== Drosophila melanogaster Broad-complex core protein isoforms 1/2/3/4/5 (br) [Q01295] ==

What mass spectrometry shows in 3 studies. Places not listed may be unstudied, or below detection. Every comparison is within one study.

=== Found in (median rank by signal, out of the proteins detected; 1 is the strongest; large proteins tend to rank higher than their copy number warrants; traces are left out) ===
prepupa — #1500 of 6900 (1 study)

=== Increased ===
Fl(2)d knockdown vs lacZ control knockdown — Drosophila S2R+ cells — 5.1× (n=4)
Virilizer knockdown vs lacZ control knockdown — Drosophila S2R+ cells — quantified only in Vir knockdown (n=4)

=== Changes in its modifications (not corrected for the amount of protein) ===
K632 SUMOylation (diGly remnant on lysine) (D8FT05): 6xHis-SUMO-TR pull-down vs wild-type control pull-down — ovaries of adult Drosophila melanogaster, Ni-affinity purified and K-GG enriched — quantified only in His-SUMO (n=3)